mdh, Malate dehydrogenase in Bacillus subtilis

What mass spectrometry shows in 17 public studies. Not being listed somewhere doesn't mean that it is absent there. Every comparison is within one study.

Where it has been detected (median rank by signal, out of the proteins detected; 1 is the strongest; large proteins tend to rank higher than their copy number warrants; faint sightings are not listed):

* spores and germinating cells — #31 of 1500 (1 study)
* cultured cells — #67 of 1600 (9 studies, middle half 37 to 82)
* pellicle biofilm — #140 of 2500 (1 study)
* endospores — #64 of 140 (1 study)
* spores — #250 of 1500 (2 studies, 200 to 290)

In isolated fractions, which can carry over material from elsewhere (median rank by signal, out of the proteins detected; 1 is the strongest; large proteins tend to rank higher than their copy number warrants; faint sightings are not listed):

* cultured cells, cytosol — #6 of 930 (2 studies, 5 to 7)
* cultured cells, soluble fraction — #13 of 1700 (1 study)
* cultured cells, culture medium — #12 of 1300 (1 study)

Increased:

* 3% ethanol (60 min) vs untreated, in Bacillus subtilis PY79 wild-type cells: 5.5× (n=3)
* 3% ethanol (60 min) vs untreated, in stressosome deletion strain, in Bacillus subtilis PY79 cells with clean deletion of rsbRA-rsbS and all other stressosome components: 4× (n=3)
* 3% ethanol (60 min) vs untreated, in rsbRA/rsbS stop-codon strain, in Bacillus subtilis PY79 cells with stop codons in rsbRA and rsbS and deletion of other stressosome components: 4.6× (n=3)
* 30 min at 54 °C vs before heat shock, wild type, in Bacillus subtilis cultures grown in LB medium at 37 °C: 2.2× (n=3)
* 60 min at 54 °C vs before heat shock, wild type, in Bacillus subtilis cultures grown in LB medium at 37 °C: 4.5× (n=3)
* transition phase vs late exponential phase, wild type, in Bacillus subtilis 168 cells grown in LB: 2.4× (n=4)
* transition phase vs late exponential phase, ymcA deletion, in Bacillus subtilis 168 cells grown in LB: 4.7× (n=4)
* transition phase vs late exponential phase, (p)ppGpp0 mutant, in Bacillus subtilis 168 cells grown in LB: 2.1× (n=4)
* transition phase vs late exponential phase, (p)ppGpp0 ymcA double mutant, in Bacillus subtilis 168 cells grown in LB: 1.9× (n=4)
* 20 h vs 8 h of biofilm growth, in pellicle biofilm of Bacillus subtilis NCIB 3610: 2.2× (n=3)
* 32 h vs 8 h of biofilm growth, in pellicle biofilm of Bacillus subtilis NCIB 3610: 2.1× (n=3)

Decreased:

* ymcA deletion vs wild type, 60 min after shift to 54 °C, in Bacillus subtilis cultures grown in LB medium at 37 °C: 3.3× (n=3)
* ymcA deletion vs wild type, late exponential phase, in Bacillus subtilis 168 cells grown in LB: 3.4× (n=4)
* ymcA deletion vs (p)ppGpp0 parent, late exponential phase, in Bacillus subtilis 168 cells grown in LB: 2.5× (n=4)